Title: Heterogeneous nuclear ribonucleoprotein K (LOC100726317) in Cavia porcellus

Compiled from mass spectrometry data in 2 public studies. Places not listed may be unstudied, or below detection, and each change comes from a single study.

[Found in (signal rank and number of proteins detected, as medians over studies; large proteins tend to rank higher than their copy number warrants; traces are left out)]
* cochlea  #190 of 1300 (1 study)
* retina  #890 of 6600 (1 study)
* sclera  #1400 of 6100 (1 study)
* choroid  #2100 of 6700 (1 study)